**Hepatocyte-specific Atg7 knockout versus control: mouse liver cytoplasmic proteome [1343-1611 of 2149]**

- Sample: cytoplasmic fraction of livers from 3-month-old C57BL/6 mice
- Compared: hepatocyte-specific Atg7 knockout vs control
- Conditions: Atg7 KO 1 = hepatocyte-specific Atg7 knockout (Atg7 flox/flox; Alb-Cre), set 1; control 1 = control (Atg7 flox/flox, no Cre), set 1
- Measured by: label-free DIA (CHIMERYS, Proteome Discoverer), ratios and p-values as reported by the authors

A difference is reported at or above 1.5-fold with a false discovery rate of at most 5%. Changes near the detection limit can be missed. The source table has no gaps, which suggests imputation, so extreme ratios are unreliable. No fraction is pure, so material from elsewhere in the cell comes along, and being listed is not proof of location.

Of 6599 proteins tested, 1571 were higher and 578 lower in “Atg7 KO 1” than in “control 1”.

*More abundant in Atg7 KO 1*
symbol,protein_id,protein_name,factor,q
Ugt1a9,Q62452,UDP-glucuronosyltransferase 1A9,2.8x,1e-05
Capn1,O35350,Calpain-1 catalytic subunit,2.8x,6e-07
Trip6,Q9Z1Y4,Thyroid receptor-interacting protein 6,2.8x,0.002
Cyb5d2,Q5SSH8,Neuferricin,2.8x,2e-05
Rexo2,Q9D8S4,"Oligoribonuclease, mitochondrial",2.8x,1e-05
Otud7b,B2RUR8,OTU domain-containing protein 7B,2.8x,0.02
F12,Q80YC5,Coagulation factor XII,2.8x,0.0004
Alg11,Q3TZM9,"GDP-Man:Man(3)GlcNAc(2)-PP-Dol alpha-1,2-mannosyltransferase",2.8x,0.0001
C4bpa,P08607,C4b-binding protein,2.8x,0.002
C1galt1c1,Q9JMG2,C1GALT1-specific chaperone 1,2.8x,0.0002
Borcs5,Q9D920,BLOC-1-related complex subunit 5,2.8x,0.002
Abcd4,O89016,Lysosomal cobalamin transporter ABCD4,2.8x,0.002
Syap1,Q9D5V6,Synapse-associated protein 1,2.8x,8e-08
Gmpr,Q9DCZ1,GMP reductase 1,2.8x,0.04
Xpo4,Q9ESJ0,Exportin-4,2.8x,0.008
Ptpn9,O35239,Tyrosine-protein phosphatase non-receptor type 9,2.8x,0.04
Rabep2,Q91WG2,Rab GTPase-binding effector protein 2,2.8x,0.01
Pcm1,Q9R0L6,Pericentriolar material 1 protein,2.8x,0.001
Psme1,P97371,Proteasome activator complex subunit 1,2.8x,9e-05
Dym,Q8CHY3,Dymeclin,2.8x,0.02
Tor1aip1,Q921T2,Torsin-1A-interacting protein 1,2.8x,9e-05
Rhbdd1,Q8BHC7,Rhomboid-related protein 4,2.8x,0.0003
Kpna2,P52293,Importin subunit alpha-1,2.8x,0.005
Lzic,Q8K3C3,Protein LZIC,2.8x,0.001
Arfip1,G5E8V9,Arfaptin-1,2.8x,6e-07
Wdr77,Q99J09,Methylosome protein WDR77,2.8x,7e-05
Nub1,P54729,NEDD8 ultimate buster 1,2.8x,8e-05
Pepd,Q11136,Xaa-Pro dipeptidase,2.8x,2e-06
Pigt,Q8BXQ2,GPI-anchor transamidase component PIGT,2.8x,5e-06
Gla,P51569,Alpha-galactosidase A,2.8x,0.0004
Atp7a,Q64430,Copper-transporting ATPase 1,2.8x,0.003
Dhrs7,Q9CXR1,Dehydrogenase/reductase SDR family member 7,2.7x,0.001
Pkn1,P70268,Serine/threonine-protein kinase N1,2.7x,0.03
Derl1,Q99J56,Derlin-1,2.7x,6e-07
Smg9,Q9DB90,Nonsense-mediated mRNA decay factor SMG9,2.7x,0.004
Gsk3a,Q2NL51,Glycogen synthase kinase-3 alpha,2.7x,0.0003
Stk38l,Q7TSE6,Serine/threonine-protein kinase 38-like,2.7x,0.01
Cyp20a1,Q8BKE6,Cytochrome P450 20A1,2.7x,0.0005
Rft1,Q8C3B8,Man(5)GlcNAc(2)-PP-dolichol translocation protein RFT1,2.7x,0.008
Gpalpp1,Q69ZC8,GPALPP motifs-containing protein 1,2.7x,0.02
Vbp1,P61759,Prefoldin subunit 3,2.7x,0.0005
Map3k5,O35099,Mitogen-activated protein kinase kinase kinase 5,2.7x,0.002
Chmp7,Q8R1T1,Charged multivesicular body protein 7,2.7x,3e-05
Mgat1,P27808,"Alpha-1,3-mannosyl-glycoprotein 2-beta-N-acetylglucosaminyltransferase",2.7x,0.0001
R3hcc1,Q8BSI6,R3H and coiled-coil domain-containing protein 1,2.7x,0.02
Fcgr4,A0A0B4J1G0,Low affinity immunoglobulin gamma Fc region receptor III-A,2.7x,0.02
Dlgap4,B1AZP2,Disks large-associated protein 4,2.7x,0.002
Galnt1,O08912,Polypeptide N-acetylgalactosaminyltransferase 1,2.7x,0.003
Eif2d,Q61211,Eukaryotic translation initiation factor 2D,2.7x,9e-06
Pigk,Q9CXY9,GPI-anchor transamidase,2.7x,1e-06
Nfkb1,P25799,Nuclear factor NF-kappa-B p105 subunit,2.7x,0.04
Pgp,Q8CHP8,Glycerol-3-phosphate phosphatase,2.7x,6e-07
Zpr1,Q62384,Zinc finger protein ZPR1,2.7x,1e-06
Mocos,Q14CH1,Molybdenum cofactor sulfurase,2.7x,0.0008
Aplp2,Q06335,Amyloid beta precursor like protein 2,2.7x,0.001
Mttp,O08601,Microsomal triglyceride transfer protein large subunit,2.7x,1e-06
Arsa,P50428,Arylsulfatase A,2.7x,0.01
Alg3,Q8K2A8,"Dol-P-Man:Man(5)GlcNAc(2)-PP-Dol alpha-1,3-mannosyltransferase",2.7x,0.0001
Rabif,Q91X96,Guanine nucleotide exchange factor MSS4,2.7x,0.02
Tbc1d5,Q80XQ2,TBC1 domain family member 5,2.7x,0.002
Exog,Q8C163,"Nuclease EXOG, mitochondrial",2.7x,0.01
Nup155,Q99P88,Nuclear pore complex protein Nup155,2.7x,0.005
Rint1,Q8BZ36,RAD50-interacting protein 1,2.7x,0.006
Gucy1b1,O54865,Guanylate cyclase soluble subunit beta-1,2.7x,0.04
Apba3,O88888,Amyloid-beta A4 precursor protein-binding family A member 3,2.7x,0.0003
Als2cl,Q60I26,ALS2 C-terminal-like protein,2.7x,0.04
Nrbp1,Q99J45,Nuclear receptor-binding protein,2.7x,0.001
Anxa7,Q07076,Annexin A7,2.7x,3e-06
Mindy3,Q9CV28,Ubiquitin carboxyl-terminal hydrolase MINDY-3,2.7x,0.03
Chpt1,Q8C025,Cholinephosphotransferase 1,2.7x,0.01
Ldhb,P16125,L-lactate dehydrogenase B chain,2.7x,0.001
Chmp2b,Q8BJF9,Charged multivesicular body protein 2b,2.7x,0.05
Hnrnpa1,P49312,Heterogeneous nuclear ribonucleoprotein A1,2.7x,0.01
Ppfibp1,Q8C8U0,Liprin-beta-1,2.6x,0.004
Cast,P51125,Calpastatin,2.6x,0.006
Vcl,Q64727,Vinculin,2.6x,8e-06
Ptk2,P34152,Focal adhesion kinase 1,2.6x,0.04
Acot8,P58137,Acyl-coenzyme A thioesterase 8,2.6x,3e-05
Wdr73,Q9CWR1,Integrator complex assembly factor WDR73,2.6x,0.01
Myadm,O35682,Myeloid-associated differentiation marker,2.6x,0.02
Hsd17b12,O70503,Very-long-chain 3-oxoacyl-CoA reductase,2.6x,5e-06
Zdhhc5,Q8VDZ4,Palmitoyltransferase ZDHHC5,2.6x,0.02
Tmem115,Q9WUH1,Transmembrane protein 115,2.6x,0.0002
Ubl4a,P21126,Ubiquitin-like protein 4A,2.6x,0.02
Elp2,Q91WG4,Elongator complex protein 2,2.6x,9e-05
Qtrt1,Q9JMA2,Queuine tRNA-ribosyltransferase catalytic subunit 1,2.6x,0.03
Exoc6b,A6H5Z3,Exocyst complex component 6B,2.6x,0.02
Aldh1a7,O35945,"Aldehyde dehydrogenase, cytosolic 1",2.6x,1e-06
Sri,Q6P069,Sorcin,2.6x,3e-05
Mesd,Q9ERE7,LRP chaperone MESD,2.6x,6e-05
Dst,Q91ZU6,Dystonin,2.6x,8e-05
Gcfc2,Q8BKT3,Intron Large complex component GCFC2,2.6x,0.02
Wdr7,Q920I9,WD repeat-containing protein 7,2.6x,0.03
Tsc22d4,Q9EQN3,TSC22 domain family protein 4,2.6x,0.03
Acnat1,A2AKK5,Acyl-coenzyme A amino acid N-acyltransferase 1,2.6x,0.004
Lmf2,Q8C3X8,Lipase maturation factor 2,2.6x,0.002
Capns1,O88456,Calpain small subunit 1,2.6x,1e-06
Tpmt,O55060,Thiopurine S-methyltransferase,2.6x,0.02
Lasp1,Q61792,LIM and SH3 domain protein 1,2.6x,2e-05
Dnajb9,Q9QYI6,DnaJ homolog subfamily B member 9,2.6x,0.0008
Ttc4,Q8R3H9,Tetratricopeptide repeat protein 4,2.6x,0.003
Dcaf10,A2AKB9,DDB1- and CUL4-associated factor 10,2.6x,0.006
Sdf2,Q9DCT5,Stromal cell-derived factor 2,2.6x,0.0001
Ap4s1,Q9WVL1,AP-4 complex subunit sigma-1,2.6x,0.03
Cyp2j6,O54750,Cytochrome P450 2J6,2.6x,0.02
Erlin2,Q8BFZ9,Erlin-2,2.6x,5e-05
H6pd,Q8CFX1,GDH/6PGL endoplasmic bifunctional protein,2.6x,3e-06
Mtap,Q9CQ65,S-methyl-5'-thioadenosine phosphorylase,2.6x,3e-06
Gstm6,O35660,Glutathione S-transferase Mu 6,2.6x,6e-06
Rac2,Q05144,Ras-related C3 botulinum toxin substrate 2,2.6x,0.03
Slc9a6,A1L3P4,Sodium/hydrogen exchanger 6,2.6x,5e-05
Psme2,P97372,Proteasome activator complex subunit 2,2.6x,0.0002
Itgav,P43406,Integrin alpha-V,2.6x,0.009
Srgap2,Q91Z67,SLIT-ROBO Rho GTPase-activating protein 2,2.6x,0.04
Prpf8,Q99PV0,Pre-mRNA-processing-splicing factor 8,2.6x,0.03
Esd,Q9R0P3,S-formylglutathione hydrolase,2.6x,1e-09
Zfyve26,Q5DU37,Zinc finger FYVE domain-containing protein 26,2.6x,0.02
Gtpbp3,Q923K4,"5-taurinomethyluridine-[tRNA] synthase subunit GTPB3, mitochondrial",2.6x,0.03
Stx7,O70439,Syntaxin-7,2.6x,0.0001
Myo5b,P21271,Unconventional myosin-Vb,2.6x,0.001
Rasa3,Q60790,Ras GTPase-activating protein 3,2.5x,0.007
Elp6,Q8BK75,Elongator complex protein 6,2.5x,0.001
Kdsr,Q6GV12,3-ketodihydrosphingosine reductase,2.5x,4e-06
Trmt2a,Q8BNV1,tRNA (uracil-5-)-methyltransferase homolog A,2.5x,0.03
Ppp4r1,Q8K2V1,Serine/threonine-protein phosphatase 4 regulatory subunit 1,2.5x,2e-06
Clns1a,Q61189,Methylosome subunit pICln,2.5x,0.005
Nsfl1c,Q9CZ44,NSFL1 cofactor p47,2.5x,4e-07
Rbm14,Q8C2Q3,RNA-binding protein 14,2.5x,0.05
Bag1,Q60739,BAG family molecular chaperone regulator 1,2.5x,2e-05
Tm9sf3,Q9ET30,Transmembrane 9 superfamily member 3,2.5x,2e-05
Tubb5,P99024,Tubulin beta-5 chain,2.5x,0.0003
Amdhd2,Q8JZV7,N-acetylglucosamine-6-phosphate deacetylase,2.5x,6e-05
Mtmr3,Q8K296,"Phosphatidylinositol-3,5-bisphosphate 3-phosphatase MTMR3",2.5x,0.04
Sacm1l,Q9EP69,Phosphatidylinositol-3-phosphatase SAC1,2.5x,1e-06
Ugt1a6,Q64435,UDP-glucuronosyltransferase 1A6,2.5x,0.003
Abcd1,P48410,ATP-binding cassette sub-family D member 1,2.5x,0.002
Rnf31,Q924T7,E3 ubiquitin-protein ligase RNF31,2.5x,0.002
Nedd1,P33215,Protein NEDD1,2.5x,0.01
Yipf1,Q91VU1,Protein YIPF1,2.5x,0.03
Atp11b,Q6DFW5,Phospholipid-transporting ATPase IF,2.5x,0.002
Plekhf1,Q3TB82,Pleckstrin homology domain-containing family F member 1,2.5x,0.0003
Brcc3,P46737,Lys-63-specific deubiquitinase BRCC36,2.5x,0.007
Gars1,Q9CZD3,Glycine--tRNA ligase,2.5x,1e-07
Agfg1,Q8K2K6,Arf-GAP domain and FG repeat-containing protein 1,2.5x,0.0004
Stat2,Q9WVL2,Signal transducer and activator of transcription 2,2.5x,0.0009
Elp3,Q9CZX0,Elongator complex protein 3,2.5x,0.0009
Edem3,Q2HXL6,ER degradation-enhancing alpha-mannosidase-like protein 3,2.5x,4e-05
Bpnt2,Q80V26,"Golgi-resident adenosine 3',5'-bisphosphate 3'-phosphatase",2.5x,0.005
H2-D1,P01899,"H-2 class I histocompatibility antigen, D-B alpha chain",2.5x,0.02
Zng1,Q8VEH6,Zinc-regulated GTPase metalloprotein activator 1,2.5x,0.0008
Capn2,O08529,Calpain-2 catalytic subunit,2.5x,2e-05
Mpdu1,Q9R0Q9,Mannose-P-dolichol utilization defect 1 protein,2.5x,8e-07
Clptm1l,Q8BXA5,Lipid scramblase CLPTM1L,2.5x,3e-06
Phldb2,Q8K1N2,Pleckstrin homology-like domain family B member 2,2.5x,0.01
Man1a2,P39098,"Mannosyl-oligosaccharide 1,2-alpha-mannosidase IB",2.5x,0.01
Rigi,Q6Q899,Antiviral innate immune response receptor RIG-I,2.5x,0.003
Bola3,Q8CEI1,BolA-like protein 3,2.5x,0.007
Gclm,O09172,Glutamate--cysteine ligase regulatory subunit,2.5x,4e-07
Fut11,Q8BHC9,GDP-fucose protein O-fucosyltransferase 4,2.5x,0.001
Bcap29,Q61334,B-cell receptor-associated protein 29,2.5x,0.002
Atp6v1d,P57746,V-type proton ATPase subunit D,2.5x,0.0002
Paox,Q8C0L6,Peroxisomal N(1)-acetyl-spermine/spermidine oxidase,2.5x,0.04
Cd36,Q08857,Platelet glycoprotein 4,2.5x,0.03
Psmd5,Q8BJY1,26S proteasome non-ATPase regulatory subunit 5,2.5x,1e-06
Ubqln1,Q8R317,Ubiquilin-1,2.5x,6e-08
Elp1,Q7TT37,Elongator complex protein 1,2.5x,1e-06
Bag6,Q9Z1R2,Large proline-rich protein BAG6,2.5x,6e-07
Unc45a,Q99KD5,Protein unc-45 homolog A,2.5x,0.0005
Ufsp2,Q99K23,Ufm1-specific protease 2,2.4x,0.0005
Plin3,Q9DBG5,Perilipin-3,2.4x,1e-05
Abraxas2,Q3TCJ1,BRISC complex subunit Abraxas 2,2.4x,0.0003
Usp25,P57080,Ubiquitin carboxyl-terminal hydrolase 25,2.4x,0.0005
Baat,Q91X34,Bile acid-CoA:amino acid N-acyltransferase,2.4x,0.0008
Enah,Q03173,Protein enabled homolog,2.4x,0.004
Ocrl,Q6NVF0,Inositol polyphosphate 5-phosphatase OCRL,2.4x,0.03
Gpn2,Q8VEJ1,GPN-loop GTPase 2,2.4x,0.003
Ttll12,Q3UDE2,Tubulin--tyrosine ligase-like protein 12,2.4x,1e-06
Pik3r4,Q8VD65,Phosphoinositide 3-kinase regulatory subunit 4,2.4x,0.0001
Heatr5a,Q5PRF0,HEAT repeat-containing protein 5A,2.4x,0.0003
Ppfibp2,O35711,Liprin-beta-2,2.4x,0.01
Hk1,P17710,Hexokinase-1,2.4x,0.001
Atp6v1c1,Q9Z1G3,V-type proton ATPase subunit C 1,2.4x,9e-06
Pak2,Q8CIN4,Serine/threonine-protein kinase PAK 2,2.4x,0.0002
Raf1,Q99N57,RAF proto-oncogene serine/threonine-protein kinase,2.4x,0.0002
Vps18,Q8R307,Vacuolar protein sorting-associated protein 18 homolog,2.4x,0.004
Mydgf,Q9CPT4,Myeloid-derived growth factor,2.4x,3e-06
Pum2,Q80U58,Pumilio homolog 2,2.4x,0.007
Pomp,Q9CQT5,Proteasome maturation protein,2.4x,0.0006
Tor1aip2,Q8BYU6,Torsin-1A-interacting protein 2,2.4x,2e-05
Cc2d1a,Q8K1A6,Coiled-coil and C2 domain-containing protein 1A,2.4x,0.003
Pef1,Q8BFY6,Peflin,2.4x,3e-07
Atp6v1g1,Q9CR51,V-type proton ATPase subunit G 1,2.4x,0.001
Gnpat,P98192,Dihydroxyacetone phosphate acyltransferase,2.4x,0.0007
Alg2,Q9DBE8,"Alpha-1,3/1,6-mannosyltransferase ALG2",2.4x,3e-07
Abcc3,B2RX12,ATP-binding cassette sub-family C member 3,2.4x,0.0002
Tmx1,Q8VBT0,Thioredoxin-related transmembrane protein 1,2.4x,4e-05
Rbpms,Q9WVB0,RNA-binding protein with multiple splicing,2.4x,2e-05
Tm9sf4,Q8BH24,Transmembrane 9 superfamily member 4,2.4x,4e-05
Ahcyl1,Q80SW1,S-adenosylhomocysteine hydrolase-like protein 1,2.4x,9e-08
Tbl3,Q8C4J7,Transducin beta-like protein 3,2.4x,0.03
Vrk2,Q8BN21,Serine/threonine-protein kinase VRK2,2.4x,0.04
Parp14,Q2EMV9,Protein mono-ADP-ribosyltransferase PARP14,2.4x,0.002
Myh1,Q5SX40,Myosin-1,2.4x,0.001
Sts,P50427,Steryl-sulfatase,2.4x,0.01
Ube2j1,Q9JJZ4,Ubiquitin-conjugating enzyme E2 J1,2.4x,1e-06
Fam114a1,Q9D281,Protein Noxp20,2.4x,0.0001
Jagn1,Q5XKN4,Protein jagunal homolog 1,2.4x,8e-05
Sorbs2,Q3UTJ2,Sorbin and SH3 domain-containing protein 2,2.4x,0.04
Lgals1,P16045,Galectin-1,2.4x,0.02
Rbfa,Q6P3B9,"Putative ribosome-binding factor A, mitochondrial",2.4x,0.02
Apaf1,O88879,Apoptotic protease-activating factor 1,2.4x,0.05
Nup62,Q63850,Nuclear pore glycoprotein p62,2.4x,0.04
Ubxn4,Q8VCH8,UBX domain-containing protein 4,2.4x,2e-06
Appl1,Q8K3H0,DCC-interacting protein 13-alpha,2.4x,8e-07
Tmem168,Q91VX9,Transmembrane protein 168,2.4x,0.0001
Yipf3,Q3UDR8,Protein YIPF3,2.4x,0.004
Ngly1,Q9JI78,Peptide-N(4)-(N-acetyl-beta-glucosaminyl)asparagine amidase,2.4x,1e-05
Pex19,Q8VCI5,Peroxisomal biogenesis factor 19,2.4x,0.006
Rps6ka1,P18653,Ribosomal protein S6 kinase alpha-1,2.4x,0.009
Ttc1,Q91Z38,Tetratricopeptide repeat protein 1,2.4x,6e-05
Anapc2,Q8BZQ7,Anaphase-promoting complex subunit 2,2.4x,0.01
Get3,O54984,ATPase GET3,2.4x,6e-06
Dtx3l,Q3UIR3,E3 ubiquitin-protein ligase DTX3L,2.3x,0.02
Klc3,Q91W40,Kinesin light chain 3,2.3x,0.04
Ccdc43,Q9CR29,Coiled-coil domain-containing protein 43,2.3x,0.02
Ptk2b,Q9QVP9,Protein-tyrosine kinase 2-beta,2.3x,0.04
Pla2g6,P97819,85/88 kDa calcium-independent phospholipase A2,2.3x,0.002
Ggct,Q9D7X8,Gamma-glutamylcyclotransferase,2.3x,0.02
Ube4b,Q9ES00,Ubiquitin conjugation factor E4 B,2.3x,7e-05
Gstm5,P48774,Glutathione S-transferase Mu 5,2.3x,0.007
Rnase4,Q9JJH1,Ribonuclease 4,2.3x,0.02
Bfar,Q8R079,Bifunctional apoptosis regulator,2.3x,0.03
Sar1a,P36536,Small COPII coat GTPase SAR1A,2.3x,0.03
Habp4,Q9JKS5,Intracellular hyaluronan-binding protein 4,2.3x,0.002
Chmp5,Q9D7S9,Charged multivesicular body protein 5,2.3x,5e-05
Ppp2r2a,Q6P1F6,Serine/threonine-protein phosphatase 2A 55 kDa regulatory subunit B alpha isoform,2.3x,4e-06
Dnajc16,Q80TN4,DnaJ homolog subfamily C member 16,2.3x,0.0004
S100a9,P31725,Protein S100-A9,2.3x,0.03
Gcc2,Q8CHG3,GRIP and coiled-coil domain-containing protein 2,2.3x,0.002
Cyp1a2,P00186,Cytochrome P450 1A2,2.3x,0.006
Srrm2,Q8BTI8,Serine/arginine repetitive matrix protein 2,2.3x,0.02
Mboat7,Q8CHK3,Membrane-bound acylglycerophosphatidylinositol O-acyltransferase MBOAT7,2.3x,2e-06
Tmem38b,Q9DAV9,Trimeric intracellular cation channel type B,2.3x,5e-06
Nt5c2,Q3V1L4,Cytosolic purine 5'-nucleotidase,2.3x,0.01
Ube3c,Q80U95,Ubiquitin-protein ligase E3C,2.3x,0.0001
Ulk3,Q3U3Q1,Serine/threonine-protein kinase ULK3,2.3x,0.004
Atox1,O08997,Copper transport protein ATOX1,2.3x,2e-06
Faim,Q9WUD8,Fas apoptotic inhibitory molecule 1,2.3x,0.01
Pin1,Q9QUR7,Peptidyl-prolyl cis-trans isomerase NIMA-interacting 1,2.3x,4e-05
Cep170,Q6A065,Centrosomal protein of 170 kDa,2.3x,0.02
Map2k1,P31938,Dual specificity mitogen-activated protein kinase kinase 1,2.3x,5e-05
Gsk3b,Q9WV60,Glycogen synthase kinase-3 beta,2.3x,7e-06
Fcsk,Q7TMC8,L-fucose kinase,2.3x,0.0004
Fam20b,Q8VCS3,Glycosaminoglycan xylosylkinase,2.3x,0.01
S100a8,P27005,Protein S100-A8,2.3x,0.01
Vta1,Q9CR26,Vacuolar protein sorting-associated protein VTA1 homolog,2.3x,2e-05
Efhd2,Q9D8Y0,EF-hand domain-containing protein D2,2.3x,0.01
Lgals3bp,Q07797,Galectin-3-binding protein,2.3x,0.0002
Rdh14,Q9ERI6,Retinol dehydrogenase 14,2.3x,3e-05
Hspbp1,Q99P31,Hsp70-binding protein 1,2.3x,0.0003
Inpp1,P49442,Inositol polyphosphate 1-phosphatase,2.3x,0.0001
Galnt2,Q6PB93,Polypeptide N-acetylgalactosaminyltransferase 2,2.3x,0.0002
Nae1,Q8VBW6,NEDD8-activating enzyme E1 regulatory subunit,2.3x,3e-06
Slc35d2,Q762D5,Nucleotide sugar transporter SLC35D2,2.3x,0.0004
Atic,Q9CWJ9,Bifunctional purine biosynthesis protein ATIC,2.3x,3e-06
Flii,Q9JJ28,Protein flightless-1 homolog,2.3x,4e-05
Selenof,Q9ERR7,Selenoprotein F,2.3x,6e-06
Cog3,Q8CI04,Conserved oligomeric Golgi complex subunit 3,2.3x,6e-05
Map7d1,A2AJI0,MAP7 domain-containing protein 1,2.3x,0.0004